Zea mays TIL-1 Temperature-induced lipocalin-1

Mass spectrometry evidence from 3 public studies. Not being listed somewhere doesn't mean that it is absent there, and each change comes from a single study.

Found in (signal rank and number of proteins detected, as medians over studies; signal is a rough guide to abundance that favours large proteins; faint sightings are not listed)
- leaf: rank 240 of 1700 (1 study)
- leaf (Zea mays with Bipolaris maydis): rank 240 of 680 (1 study)

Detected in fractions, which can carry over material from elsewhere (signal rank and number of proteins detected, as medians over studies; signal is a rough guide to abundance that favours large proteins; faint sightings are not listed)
- leaf, depleted of abundant proteins: rank 290 of 2100 (1 study)

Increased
- RuBisCO-depleted leaf extracts of maize inbred B73; drought (10 days) vs well-watered, in inbred B73: 1.8× (n=3)